## SF3B4, Splicing factor 3B subunit 4, Homo sapiens (entries 1 to 265 of 796)

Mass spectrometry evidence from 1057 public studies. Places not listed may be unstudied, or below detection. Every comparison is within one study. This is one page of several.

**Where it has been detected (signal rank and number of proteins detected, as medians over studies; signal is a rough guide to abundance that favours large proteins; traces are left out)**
- OV231 cells — no. 490 of 7200 (1 study)
- AMO-1 cells — no. 480 of 5300 (1 study)
- OV81.2 cells — no. 630 of 7200 (1 study)
- BeWo b30 cells — no. 490 of 4000 (1 study)
- A375R cells — no. 600 of 5600 (1 study)
- TIG-3 cells — no. 730 of 6700 (1 study)
- OVCAR-3 cells — no. 850 of 7300 (3 studies, 500 to 2100)
- 1411H cells — no. 450 of 2100 (1 study)
- hematopoietic stem cells — no. 590 of 3500 (1 study)
- OPM-2 cells — no. 930 of 8100 (1 study)
- HMy2.C1R cells — no. 920 of 7700 (1 study)
- Merkel cell carcinoma xenograft tumor (Homo sapiens with Mus musculus) — no. 1100 of 11000 (1 study)
- SCaBER cells — no. 840 of 5400 (1 study)
- LX-2 cells — no. 980 of 7300 (2 studies, 740 to 1200)
- NT2-D1 cells — no. 800 of 4800 (1 study)
- OMM2.5 cells — no. 680 of 3400 (1 study)
- A549-ACE2 cells (Homo sapiens with Severe acute respiratory syndrome-related coronavirus) — no. 890 of 5700 (1 study)
- SK-MEL-147 cells — no. 1100 of 8000 (1 study)
- HMC3 cells — no. 1100 of 8100 (2 studies, 760 to 1400)
- low-grade serous ovarian carcinoma cell lines — no. 900 of 5500 (1 study)
- imBMEP-A cells — no. 740 of 3500 (1 study)
- neural stem cells — no. 1200 of 8400 (2 studies)
- PEO1 cells — no. 1000 of 6300 (1 study)
- lymphoma cell lines — no. 1200 of 9100 (1 study)
- SaOS-2 cells — no. 960 of 5400 (2 studies, 200 to 1700)
- A549-ACE2 cells (Homo sapiens with Severe acute respiratory syndrome coronavirus 2) — no. 970 of 5400 (2 studies, 850 to 1100)
- LP-1 cells — no. 1200 of 8100 (1 study)
- CD4+ T cells — no. 1200 of 7700 (3 studies, 500 to 1700)
- cultured cancer cells — no. 1200 of 8300 (1 study)
- CD8+ T cell clones — no. 720 of 2800 (1 study)
- A549-ACE2 cells — no. 1000 of 5400 (2 studies, 860 to 1100)
- iPSC-derived midbrain progenitor cells — no. 1100 of 6700 (1 study)
- NCI-H2030 cells — no. 1000 of 5600 (2 studies, 560 to 1500)
- SNU-387 cells — no. 1100 of 6300 (2 studies, 630 to 1600)
- bile duct — no. 970 of 4600 (1 study)
- colon cancer cells — no. 1100 of 6100 (1 study)
- MDA-MB-436 cells — no. 580 of 1600 (1 study)
- RT-112 cells — no. 730 of 2600 (2 studies, 210 to 1300)
- CD8+ CAR-T cells — no. 1200 of 6400 (1 study)
- peripheral blood leukemia cells — no. 1100 of 5600 (3 studies, 960 to 1300)
- Jurkat cells — no. 1200 of 6200 (17 studies, middle half 950 to 1800)
- HSC-6 cells — no. 840 of 3200 (1 study)
- neural progenitor cells — no. 1200 of 6500 (4 studies, 960 to 2300)
- OVCAR-8 cells — no. 1200 of 6000 (3 studies, 940 to 2900)
- H1299 cells — no. 1300 of 7300 (3 studies, 1100 to 2100)
- LN-229 cells — no. 810 of 2900 (1 study)
- prostate cancer cells — no. 1300 of 7100 (3 studies, 770 to 1400)
- Panc-1 cells — no. 1200 of 5900 (7 studies, 740 to 3200)
- chronic lymphocytic leukemia cells — no. 940 of 3800 (3 studies, 870 to 1500)
- ACH-3P cells — no. 780 of 2600 (1 study)
- HEL92.1.7 cells — no. 1200 of 5800 (1 study)
- MCF7-TR cells — no. 550 of 1300 (1 study)
- PL-21 cells — no. 1200 of 5700 (1 study)
- MAST109 cells — no. 1500 of 8700 (1 study)
- melanoma — no. 1300 of 7300 (3 studies, 860 to 4800)
- acute myeloid leukemia cells — no. 1000 of 4300 (1 study)
- Mast97 cells — no. 1500 of 8700 (1 study)
- A375 cells — no. 1200 of 5900 (14 studies, middle half 820 to 2000)
- Huh7 xenograft tumor (Homo sapiens with Mus musculus) — no. 1100 of 4400 (1 study)
- SET-2 cells — no. 1200 of 5900 (1 study)
- endometrium — no. 1000 of 4000 (1 study)
- intestinal epithelial cell monolayers — no. 1200 of 5500 (1 study)
- Caki-1 cells — no. 860 of 2800 (2 studies, 750 to 970)
- neural retina — no. 460 of 810 (1 study)
- memory T cells — no. 1200 of 5500 (1 study)
- peripheral blood AML blasts — no. 1200 of 5500 (1 study)
- Ewing sarcoma cells — no. 1400 of 7300 (1 study)
- iPSC-derived endothelial cells — no. 1400 of 6700 (1 study)
- iPSC-derived cardiomyocyte differentiation culture — no. 1100 of 4400 (1 study)
- iPSC-derived cardiomyocytes — no. 1300 of 6100 (6 studies, 750 to 2000)
- MOLT-4 cells — no. 1300 of 6100 (1 study)
- UT-7 cells — no. 1300 of 5900 (1 study)
- colon organoids — no. 1200 of 4800 (2 studies, 1000 to 1300)
- RPE1 cells — no. 1100 of 4600 (3 studies, 1100 to 3300)
- AC16 cells — no. 1400 of 6500 (2 studies, 1200 to 1600)
- Huh-7 Lunet cells — no. 880 of 2700 (1 study)
- head and neck squamous cell carcinoma tumor — no. 1600 of 9200 (1 study)
- OCI-AML5 cells — no. 1300 of 5900 (1 study)
- urinary bladder — no. 1200 of 4600 (1 study)
- frontal lobe — no. 930 of 2900 (1 study)
- ML-2 cells — no. 1300 of 5800 (1 study)
- IMR-90 cells — no. 1500 of 7500 (1 study)
- HPB-ALL cells — no. 980 of 3200 (1 study)
- AML blasts — no. 1300 of 5800 (2 studies)
- HEK293 Flp-In cells — no. 1600 of 8400 (1 study)
- T-ALL cells — no. 1500 of 7500 (1 study)
- HCT-15 cells — no. 1300 of 5900 (2 studies, 430 to 2300)
- SH-SY5Y cells — no. 1500 of 7300 (12 studies, middle half 1000 to 2900)
- H441 cells — no. 1500 of 7600 (3 studies, 1300 to 2200)
- LUHMES cells — no. 1200 of 4700 (2 studies, 970 to 1500)
- H1975 cells — no. 970 of 3000 (1 study)
- T-REx-293 cells — no. 1500 of 7100 (2 studies, 1100 to 1800)
- patient-derived glioblastoma cells — no. 1100 of 4100 (1 study)
- DAOY cells — no. 1400 of 5900 (2 studies)
- adipose-derived stem cells — no. 1000 of 3100 (1 study)
- pancreatic stellate cells — no. 1200 of 4200 (1 study)
- BLM cells — no. 1600 of 7700 (1 study)
- Huh7 cells (Homo sapiens with Dengue virus) — no. 780 of 1800 (1 study)
- MOLM-13 cells — no. 1600 of 7600 (2 studies, 1500 to 1700)
- PLB-985 cells — no. 1400 of 5900 (1 study)
- KG-1 cells — no. 1400 of 6000 (1 study)
- SKM-1 cells — no. 1400 of 6000 (1 study)
- intrahepatic cholangiocarcinoma cell lines — no. 950 of 2700 (1 study)
- MO3.13 cells — no. 790 of 1800 (4 studies, 640 to 1300)
- HGEK-16 gingival keratinocytes (Homo sapiens with Aggregatibacter aphrophilus with Aggregatibacter actinomycetemcomitans) — no. 1100 of 3300 (1 study)
- adrenal medulla — no. 920 of 2400 (1 study)
- KG-1a cells — no. 1400 of 6000 (1 study)
- neurons — no. 1400 of 5800 (1 study)
- HL-60 cells — no. 1400 of 5500 (4 studies, 880 to 3100)
- bone marrow mesenchymal progenitor cells — no. 1100 of 3500 (1 study)
- KCNR cells — no. 1700 of 8700 (1 study)
- LM3 cells — no. 1400 of 5300 (1 study)
- Huh7 cells — no. 1600 of 7000 (12 studies, middle half 1100 to 1800)
- KM12 cells — no. 1500 of 6700 (1 study)
- MV4-11 cells — no. 1500 of 6000 (5 studies, 790 to 3100)
- Mono-Mac-6 cells — no. 1500 of 6000 (1 study)
- HEL cells — no. 1400 of 5500 (1 study)
- T47D cells — no. 1100 of 3700 (6 studies, 800 to 4200)
- double-positive cells — no. 1400 of 5800 (1 study)
- CD34+ bone marrow cells — no. 1200 of 4100 (1 study)
- jejunal enteroids — no. 1600 of 6700 (1 study)
- HUVEC-CS cells — no. 1500 of 5900 (1 study)
- HGEK-16 gingival keratinocytes — no. 1100 of 3100 (1 study)
- MM6 cells — no. 1500 of 5900 (1 study)
- H460 cells — no. 1300 of 4800 (2 studies, 1100 to 1500)
- Calu-3 cells — no. 1700 of 7400 (2 studies, 1200 to 2100)
- SK-MEL-28 cells — no. 1600 of 7000 (2 studies, 1200 to 2000)
- Caki-2 cells — no. 1100 of 3300 (1 study)
- kidney organoids — no. 1200 of 3800 (2 studies, 560 to 1800)
- HAP1 cells — no. 1600 of 7000 (10 studies, middle half 1300 to 1800)
- SK-N-SH cells — no. 1100 of 3300 (1 study)
- EA.hy926 cells — no. 1700 of 7900 (2 studies, 1200 to 2200)
- 1321N1 cells — no. 2000 of 11000 (1 study)
- MCF-7 cells — no. 1300 of 4600 (32 studies, middle half 960 to 1800)
- mobilized peripheral blood CD34+ cells — no. 1800 of 8300 (1 study)
- SUP-T1 cells — no. 1000 of 2700 (2 studies, 870 to 1200)
- Flp-In 293 cells — no. 1700 of 7700 (1 study)
- 143B cells — no. 1300 of 4500 (1 study)
- NCH82 cells — no. 990 of 2600 (1 study)
- A2780 cells — no. 1500 of 6100 (4 studies, 770 to 2100)
- HEK293T cells — no. 1400 of 5500 (41 studies, middle half 1200 to 1900)
- MelJuSo cells — no. 1400 of 5000 (2 studies, 1000 to 1800)
- HEK293 cells — no. 1500 of 6000 (45 studies, middle half 990 to 1900)
- CuFi-5 cells — no. 1200 of 3700 (1 study)
- SKOV3-IP1 cells — no. 1600 of 6300 (1 study)
- NALM-6 cells — no. 1800 of 8100 (1 study)
- NCI-H23 cells — no. 1400 of 5400 (2 studies, 1400 to 1500)
- SK-HEP-1 cells — no. 1200 of 3600 (1 study)
- CCRF-CEM cells — no. 1200 of 3600 (1 study)
- naive T cells — no. 1500 of 5400 (1 study)
- brain organoids (Homo sapiens with Oropouche virus) — no. 1400 of 5200 (1 study)
- thymus — no. 1100 of 3100 (1 study)
- SIG-M5 cells — no. 1500 of 5800 (1 study)
- SCC-25 cells — no. 1100 of 3300 (1 study)
- MD55A3 cells — no. 1800 of 7700 (1 study)
- SW620 cells — no. 1400 of 5000 (4 studies, 1300 to 2900)
- BT-474 cells — no. 1800 of 8000 (2 studies, 1600 to 2000)
- iPSC-derived podocytes — no. 1200 of 3400 (1 study)
- enteroids — no. 1600 of 6300 (1 study)
- SCC13 cells — no. 1300 of 4400 (1 study)
- pancreatic cancer cell lines — no. 1200 of 3500 (1 study)
- A549 cells (Homo sapiens with Influenza A virus) — no. 1700 of 7100 (4 studies, 990 to 2900)
- KARPAS-45 cells — no. 1200 of 3400 (1 study)
- ALL-SIL cells — no. 1200 of 3300 (1 study)
- NCI-H1975 cells — no. 1500 of 5500 (2 studies, 1400 to 1700)
- Huh7 cells (Homo sapiens with Poliovirus) — no. 860 of 1800 (1 study)
- LN-18 cells — no. 970 of 2300 (1 study)
- Huh7 cells (Homo sapiens with Zika virus) — no. 870 of 1800 (1 study)
- endothelial colony forming cells — no. 1900 of 8300 (1 study)
- Calu-3 cells (Homo sapiens with Severe acute respiratory syndrome coronavirus 2) — no. 1800 of 7400 (4 studies, 1200 to 2600)
- OMM2.3 cells — no. 1200 of 3300 (1 study)
- umbilical cord blood — no. 970 of 2200 (1 study)
- Ishikawa cells — no. 1300 of 3900 (1 study)
- T cells — no. 1300 of 3700 (3 studies, 550 to 1700)
- leukemic stem/progenitor cells — no. 1800 of 7800 (1 study)
- SK-N-BE(2) cells — no. 1500 of 5600 (1 study)
- embryonic stem cells — no. 1800 of 7200 (5 studies, 1100 to 5500)
- EBC-1 cells — no. 1500 of 5000 (2 studies, 1000 to 1900)
- N/TERT-1 keratinocytes — no. 1700 of 6900 (1 study)
- jejunal enterocytes — no. 1600 of 6200 (1 study)
- SK-MEL-2 cells — no. 1700 of 6600 (1 study)
- MM.1S cells — no. 1600 of 5600 (8 studies, middle half 710 to 2000)
- tonsil — no. 1500 of 5000 (1 study)
- EOL-1 cells — no. 1600 of 5900 (1 study)
- HaCaT cells — no. 1300 of 3900 (7 studies, 750 to 2800)
- SF188 cells — no. 1100 of 2800 (1 study)
- hCMEC/D3 cells — no. 1600 of 5500 (2 studies, 1200 to 1900)
- OCI-AML3 cells — no. 1400 of 4300 (3 studies, 560 to 1500)
- PeTa cells — no. 1300 of 3700 (1 study)
- RS4;11 cells — no. 1600 of 5800 (1 study)
- MEG-01 cells — no. 1800 of 7300 (2 studies, 1400 to 2200)
- induced pluripotent stem cells — no. 1800 of 7200 (17 studies, middle half 1400 to 2500)
- SD-1 cells — no. 1600 of 5700 (1 study)
- OECM-1 cells — no. 1700 of 6700 (1 study)
- CD4+ CAR-T cells — no. 1500 of 5100 (1 study)
- LGG275 astrocytoma cells — no. 1600 of 5300 (1 study)
- iPS cells — no. 1300 of 3800 (4 studies, 1100 to 1700)
- THP-1 cells — no. 1500 of 5000 (16 studies, middle half 1200 to 1800)
- HGEK-16 gingival keratinocytes (Homo sapiens with Aggregatibacter actinomycetemcomitans) — no. 1200 of 3300 (1 study)
- DKFZ-BT66 cells — no. 1600 of 5700 (1 study)
- NCI-H660 cells — no. 2100 of 9500 (1 study)
- HGEK-16 gingival keratinocytes (Homo sapiens with Aggregatibacter aphrophilus) — no. 1200 of 3300 (1 study)
- RPMI-8226 cells — no. 1700 of 6200 (2 studies, 1200 to 2200)
- dermal fibroblasts — no. 1700 of 5800 (5 studies, 950 to 3500)
- P12-ICHIKAWA cells — no. 1200 of 3300 (1 study)
- RCC4 cells — no. 1700 of 6300 (1 study)
- THP-1 macrophages — no. 1500 of 4800 (9 studies, middle half 1300 to 2100)
- OVSAHO cells — no. 1500 of 5000 (1 study)
- pluripotent stem cell-derived neurons — no. 1400 of 4100 (1 study)
- AsPC-1 cells — no. 1600 of 5300 (2 studies, 900 to 2300)
- SK-N-BE(2) cells (Homo sapiens with Human alphaherpesvirus 3) — no. 1600 of 5600 (1 study)
- rectal cancer — no. 1400 of 4000 (1 study)
- U251 cells — no. 1800 of 6600 (2 studies, 1300 to 2300)
- THP-1 cells (Homo sapiens with Semliki Forest virus) — no. 1500 of 4900 (1 study)
- 22Rv1 cells — no. 1600 of 5200 (7 studies, 820 to 2300)
- HCT116 cells — no. 1600 of 5400 (32 studies, middle half 1200 to 2000)
- U2OS cells — no. 1600 of 5200 (16 studies, middle half 1400 to 1900)
- HT-1080 cells — no. 1600 of 5000 (5 studies, 590 to 3300)
- H1688 cells — no. 1000 of 2200 (1 study)
- 293T cells (Homo sapiens with Severe acute respiratory syndrome coronavirus 2) — no. 1900 of 7600 (1 study)
- Huh7 cells (Homo sapiens with Severe acute respiratory syndrome coronavirus 2) — no. 1900 of 7600 (1 study)
- LPS141 cells — no. 1800 of 6600 (1 study)
- brain endothelial cells — no. 2100 of 8500 (1 study)
- HUVEC — no. 1900 of 7500 (4 studies, 1200 to 2100)
- LOUCY cells — no. 1400 of 3600 (1 study)
- HT-29 cells — no. 1900 of 7100 (6 studies, 970 to 4700)
- GP2d cells — no. 1800 of 6200 (1 study)
- HepG2 cells — no. 1800 of 6200 (19 studies, middle half 1400 to 2100)
- A549 cells (Homo sapiens with Human adenovirus C serotype 5) — no. 1700 of 5600 (1 study)
- MIA PaCa-2 cells — no. 1600 of 5200 (12 studies, middle half 1200 to 2900)
- pericytes (Homo sapiens with Human immunodeficiency virus 1 with Severe acute respiratory syndrome coronavirus 2) — no. 1800 of 6500 (1 study)
- SU-DIPGXIII cells — no. 1200 of 2600 (1 study)
- TT cells — no. 2000 of 8100 (1 study)
- HSB-2 cells — no. 1300 of 3300 (1 study)
- kidney endothelial cells — no. 2100 of 8500 (1 study)
- hTERT-BJ-5ta fibroblasts — no. 1100 of 2300 (1 study)
- RD cells — no. 2000 of 7700 (2 studies, 1700 to 2300)
- stem cell-derived cerebral organoids — no. 1700 of 5600 (1 study)
- K562 cells — no. 1800 of 6000 (22 studies, middle half 1200 to 2400)
- AML cells — no. 1700 of 5700 (3 studies, 860 to 1900)
- 1BR3-hTERT cells — no. 2000 of 7400 (1 study)
- Patu-T cells — no. 1200 of 2800 (1 study)
- MOLT-16 cells — no. 1300 of 3400 (1 study)
- circulating osteoprogenitor cells — no. 1200 of 2900 (1 study)
- cancer cell lines — no. 1900 of 6900 (2 studies, 1700 to 2200)
- PEER cells — no. 1400 of 3400 (1 study)
- pericytes (Homo sapiens with Severe acute respiratory syndrome coronavirus 2) — no. 1900 of 6500 (1 study)
- 293T cells — no. 1700 of 5400 (2 studies, 1400 to 2000)
- A549 cells — no. 1900 of 6300 (24 studies, middle half 1300 to 2400)
- iPSC-derived neural stem cells — no. 910 of 1500 (1 study)
- colorectal adenoma — no. 1700 of 5200 (2 studies, 1200 to 2200)
- BE(2)-C cells — no. 1700 of 5400 (2 studies, 1600 to 1900)
- Huh1 cells — no. 1800 of 5900 (2 studies, 1600 to 2000)
- Ramos cells — no. 1600 of 4500 (5 studies, 720 to 2000)
- GAMG cells — no. 2000 of 7000 (2 studies, 1600 to 2300)
- PANC-1 and stellate cell co-culture — no. 1100 of 2000 (1 study)
- LS180 cells — no. 2500 of 11000 (1 study)
- SU.86.86 cells — no. 2100 of 7900 (1 study)
- iPSC-derived cardiac cells — no. 2000 of 6800 (1 study)
- iPSC-derived neural stem cells (Homo sapiens with Dengue virus) — no. 920 of 1500 (1 study)
- SK-BR-3 cells — no. 1600 of 4500 (2 studies, 1400 to 1800)
- Hs 766T cells — no. 1100 of 2100 (1 study)
- C-28/I2 cells — no. 1500 of 3800 (1 study)
- skin-derived mast cells — no. 1500 of 4100 (1 study)
- WM-266-4 cells — no. 1200 of 2500 (1 study)